Title: isdG – Heme oxygenase (staphylobilin-producing) 1, Staphylococcus aureus

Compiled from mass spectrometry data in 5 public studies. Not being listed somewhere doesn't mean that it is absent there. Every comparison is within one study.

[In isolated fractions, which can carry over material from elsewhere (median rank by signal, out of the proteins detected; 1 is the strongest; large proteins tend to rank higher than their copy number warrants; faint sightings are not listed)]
  cultured cells, cell surface | no. 150 of 510 (1 study)

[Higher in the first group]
  pooled human serum (2 h) vs RPMI 1640 medium (2 h) — Staphylococcus aureus strain BPH2760 cultured cells — 3x (n=6)
  500 µM 2,2-dipyridyl (6 h) vs untreated — Staphylococcus aureus USA300 LAC wild-type cells grown in TSB — quantified only in DIP treated (n=3)

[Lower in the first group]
  crizotinib (0.5x MIC, 1 h) vs untreated — S. aureus Newman cultured in TSB — 3.3x (n=3)
  A549 cell infection environment vs TSB medium — ciprofloxacin-resistant Staphylococcus aureus (strain NCTC 8325 background) — 7.1x (n=3)
  A549 cell infection environment vs TSB medium — ciprofloxacin-sensitive Staphylococcus aureus (strain NCTC 8325 background) — 5.2x (n=3)
  ciprofloxacin-resistant vs ciprofloxacin-sensitive strain, both in TSB medium — ciprofloxacin-resistant Staphylococcus aureus (strain NCTC 8325 background) vs ciprofloxacin-sensitive Staphylococcus aureus (strain NCTC 8325 background) — 2.6x (n=3)